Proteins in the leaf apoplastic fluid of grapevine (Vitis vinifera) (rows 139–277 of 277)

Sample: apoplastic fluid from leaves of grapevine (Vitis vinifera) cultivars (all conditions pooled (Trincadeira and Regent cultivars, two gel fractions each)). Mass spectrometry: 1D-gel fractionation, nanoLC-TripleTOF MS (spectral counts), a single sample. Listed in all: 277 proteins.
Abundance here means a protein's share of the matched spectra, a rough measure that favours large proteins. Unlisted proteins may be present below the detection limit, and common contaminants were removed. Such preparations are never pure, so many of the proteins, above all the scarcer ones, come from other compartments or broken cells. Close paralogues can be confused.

Rank	Symbol	Protein name	Share (%)
139	NLTP3	Non-specific lipid-transfer protein	0.21
140	GEK1_1	Dirigent protein	0.21
141	CHIT1_8	Chitotriosidase-1	0.21
142	Tl3	Thaumatin-like protein	0.21
143	NLTP2_6	Non-specific lipid-transfer protein	0.21
144	poxN1_7	Peroxidase	0.21
145	VITISV_023045	RRM domain-containing protein	0.21
146	SCP26_1	Carboxypeptidase	0.21
147	VitviT2T_023587	FAS1 domain-containing protein	0.21
148	BXL7_3	Putative beta-D-xylosidase 7	0.21
149	VvCHDp000944_1	Thioredoxin M4, chloroplastic	0.21
150	SCPL51_0	Carboxypeptidase	0.18
151	VIT_18s0001g08370	GH10 domain-containing protein	0.18
152	VvCHDh000056_8	Aspartyl protease family protein	0.18
153	A5BSD0	chitinase	0.18
154	VitviT2T_003826	SCP domain-containing protein	0.18
155	VitviT2T_012917	glucan endo-1,3-beta-D-glucosidase	0.18
156	VitviT2T_018815	Cytochrome c domain-containing protein	0.18
157	EP3_26	chitinase	0.18
158	CHIA_9	chitinase	0.18
159	pgip	Polygalacturonase inhibitor	0.18
160	VitviT2T_023217	Pectinesterase inhibitor domain-containing protein	0.18
161	SBT1.9_0	Subtilisin-like protease SBT1.9	0.18
162	VitviT2T_016060	Thioredoxin domain-containing protein	0.18
163	VIT_04s0023g00700	Carboxypeptidase	0.18
164	VitviT2T_004949	Peptidase A1 domain-containing protein	0.18
165	VitviT2T_021624	GST N-terminal domain-containing protein	0.18
166	GNS1_2	glucan endo-1,3-beta-D-glucosidase	0.18
167	TMN1_2	Transmembrane 9 superfamily member	0.16
168	VIT_11s0016g00330	Pectinesterase	0.16
169	VitviT2T_016159	Leucine-rich repeat-containing N-terminal plant-type domain-containing protein	0.16
170	VitviT2T_026684	Kunitz trypsin inhibitor 2	0.16
171	CK203_023804	Basic secretory protease	0.16
172	VIT_09s0002g02290	Beta-galactosidase	0.16
173	VIT_09s0070g00310	glucan endo-1,3-beta-D-glucosidase	0.16
174	VIT_16s0022g02170	alpha-L-fucosidase	0.16
175	VitviT2T_025911	Peptidase A1 domain-containing protein	0.16
176	PME68_2	Pectinesterase	0.16
177	VitviT2T_012282	NAD(P)-binding domain-containing protein	0.16
178	VitviT2T_000616	GDSL esterase/lipase	0.16
179	rbcL	Ribulose bisphosphate carboxylase large chain	0.16
180	A0ABY9CVH9	Dienelactone hydrolase domain-containing protein	0.16
181	PRUA1_10	Major allergen Pru av 1	0.16
182	VvCHDh000070_5	GDSL esterase/lipase	0.16
183	VitviT2T_017778	L-ascorbate oxidase-like	0.16
184	VIT_14s0081g00030	Barwin domain-containing protein	0.16
185	VitviT2T_011890	Peroxidase	0.14
186	VvCHDh000442_1	GDSL esterase/lipase	0.14
187	D14_3	Strigolactone esterase D14	0.14
188	VitviT2T_003211	Expansin-like A2	0.14
189	VitviT2T_026116	Aldose 1-epimerase	0.14
190	VitviT2T_025838	Bifunctional inhibitor/plant lipid transfer protein/seed storage helical domain-containing protein	0.14
191	VIT_03s0063g00010	Leucine-rich repeat extensin-like protein 3	0.14
192	VitviT2T_002410	Glycine cleavage system H protein	0.14
193	VvCHDh000785_1	GDSL esterase/lipase	0.14
194	VitviT2T_010058	Agglutinin domain-containing protein	0.14
195	PAP_1	Purple acid phosphatase	0.14
196	VIT_18s0089g00010	Leucine-rich repeat-containing N-terminal plant-type domain-containing protein	0.14
197	VitviT2T_027891	Peptidyl-prolyl cis-trans isomerase	0.14
198	VitviT2T_027063	Peptidase A1 domain-containing protein	0.14
199	VitviT2T_022066	Carboxypeptidase	0.14
200	XTHB_0	Xyloglucan endotransglucosylase/hydrolase	0.14
201	VitviT2T_001563	Peptidyl-prolyl cis-trans isomerase	0.14
202	CK203_005282	DUF642 domain-containing protein	0.14
203	PMR5_1	Protein PMR5	0.14
204	VvCHDp000112_5	PI-PLC X domain-containing protein	0.11
205	VitviT2T_003817	inorganic diphosphatase	0.11
206	VitviT2T_011012	PI-PLC X domain-containing protein	0.11
207	VitviT2T_016485	lactoylglutathione lyase	0.11
208	VitviT2T_019089	Non-specific lipid-transfer protein	0.11
209	VIT_13s0064g00370	Alpha-N-acetylglucosaminidase	0.11
210	EP3_15	chitinase	0.11
211	Chi4D	chitinase	0.11
212	FLA4_0	Fasciclin-like arabinogalactan protein 4	0.11
213	GALM_0	Aldose 1-epimerase	0.11
214	VIT_07s0005g03350	Malate dehydrogenase	0.11
215	VvCHDp000863_2	glucan endo-1,3-beta-D-glucosidase	0.11
216	MAN6_4	mannan endo-1,4-beta-mannosidase	0.11
217	BACOVA_02659_9	beta-glucosidase	0.11
218	VitviT2T_008504	Ycf54-like protein	0.11
219	PRXIIE_0	Glutaredoxin-dependent peroxiredoxin	0.11
220	EXL2_4	Protein EXORDIUM-like 2	0.11
221	VvCHDh001131_1	glucan endo-1,3-beta-D-glucosidase	0.11
222	SKU5_1	Monocopper oxidase-like protein SKU5	0.11
223	CK203_005555	Uncharacterized protein	0.11
224	VitviT2T_004657	Peptidase S9 prolyl oligopeptidase catalytic domain-containing protein	0.11
225	PDE1	Venom phosphodiesterase 1	0.11
226	VITISV_031355	GDSL esterase/lipase	0.11
227	VvCHDp000251_2	Alpha-mannosidase	0.11
228	VitviT2T_025794	Beta-glucosidase 44	0.11
229	VITISV_024915	Peroxidase	0.11
230	VitviT2T_026281	glycerophosphodiester phosphodiesterase	0.11
231	PAP29_3	Putative inactive purple acid phosphatase 29	0.091
232	ANR	Anthocyanidin reductase ((2S)-flavan-3-ol-forming)	0.091
233	CRSP_3	CO(2)-response secreted protease	0.091
234	CK203_009327	Bifunctional inhibitor/plant lipid transfer protein/seed storage helical domain-containing protein	0.091
235	VvCHDh000640_10	GDSL esterase/lipase	0.091
236	DRT100_11	DNA damage-repair/toleration protein DRT100	0.091
237	PME8_1	Pectinesterase	0.091
238	VitviT2T_004825	Bifunctional inhibitor/plant lipid transfer protein/seed storage helical domain-containing protein	0.091
239	VitviT2T_012894	Superoxide dismutase	0.091
240	Trxh1	Thioredoxin	0.091
241	VIT_14s0036g00930	Ubiquitin-like domain-containing protein	0.091
242	VIT_08s0007g04480	pectinesterase	0.091
243	VIT_14s0066g01960	Peptidase metallopeptidase domain-containing protein	0.091
244	WIN2_0	Wound-induced protein WIN2	0.091
245	VITISV_007322	Uncharacterized protein	0.091
246	VitviT2T_027269	Peroxidase	0.091
247	VIT_07s0005g04330	Expansin-like EG45 domain-containing protein	0.091
248	VitviT2T_010618	Peroxidase	0.091
249	VitviT2T_012487	Lysosomal Pro-X carboxypeptidase	0.091
250	VitviT2T_019324	Cucumisin	0.091
251	VitviT2T_027967	Thioredoxin domain-containing protein	0.091
252	F6GZC5	Glycoside hydrolase family 19 catalytic domain-containing protein	0.091
253	VIT_18s0001g12390	glucan endo-1,3-beta-D-glucosidase	0.091
254	VitviT2T_003075	Triosephosphate isomerase, chloroplastic	0.091
255	BGAL_2	Beta-galactosidase	0.068
256	VIT_17s0000g09780	peptide-methionine (S)-S-oxide reductase	0.068
257	VIT_11s0037g00320	Carboxypeptidase	0.068
258	VITISV_008439	Bet v I/Major latex protein domain-containing protein	0.068
259	VitviT2T_026520	CBBY-like protein	0.068
260	VitviT2T_027243	14-3-3 domain-containing protein	0.068
261	VitviT2T_023291	Nucleoside diphosphate kinase	0.068
262	VitviT2T_001740	Dirigent protein	0.068
263	VitviT2T_001172	Uncharacterized protein	0.068
264	SOD1_2	superoxide dismutase	0.068
265	FBA1_1	Fructose-bisphosphate aldolase	0.068
266	VitviT2T_009939	GDSL esterase/lipase	0.068
267	AGAL2	Alpha-galactosidase	0.068
268	VIT_06s0061g00120_2	glucan endo-1,3-beta-D-glucosidase	0.068
269	VITISV_000586	Uncharacterized protein	0.068
270	VitviT2T_027471	Subtilisin-like protease SBT1.7	0.068
271	VITISV_041962	Dienelactone hydrolase domain-containing protein	0.068
272	VitviT2T_019358	Sedoheptulose-1,7-bisphosphatase, chloroplastic	0.068
273	VitviT2T_005421	Thioredoxin domain-containing protein	0.068
274	AFRR_1	monodehydroascorbate reductase (NADH)	0.068
275	NLTP_6	Putative non-specific lipid-transfer protein AKCS9	0.068
276	EDA2_0	Putative serine protease EDA2	0.068
277	P43311	Polyphenol oxidase, chloroplastic	0.068